Positive-mode lipids in human temporal pole: Alzheimer's disease versus control donors

Postmortem tissue from Brodmann area 38, the temporal pole, was compared between donors with Alzheimer's disease and donors without it. Lipids were measured by direct-infusion shotgun lipidomics in positive ion mode. Lysophospholipids carry a single fatty acid and form when phospholipases or oxidative damage remove the other acyl chain.

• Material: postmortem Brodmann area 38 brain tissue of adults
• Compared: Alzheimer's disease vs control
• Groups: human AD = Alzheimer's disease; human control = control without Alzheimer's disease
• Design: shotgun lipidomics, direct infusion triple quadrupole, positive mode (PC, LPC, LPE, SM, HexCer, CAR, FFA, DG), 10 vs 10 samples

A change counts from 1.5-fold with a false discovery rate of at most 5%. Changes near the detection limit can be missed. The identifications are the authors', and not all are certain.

Of 87 compounds tested, 2 were higher and none lower in “human AD” than in “human control”.

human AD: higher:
• LPE 16:1 | 1.8-fold, 10/10 agree, q=0.0003
• LPE 16:0 | 1.5-fold, 10/10 agree, q=0.04

Two lysophosphatidylethanolamines, with palmitoleoyl and palmitoyl chains, are higher in Alzheimer's disease tissue. This fits the view that lysophospholipids accumulate in the disease, linked to astrocyte activation and oxidative stress rather than to microglia. Postmortem interval and agonal state can also influence lysophospholipid levels.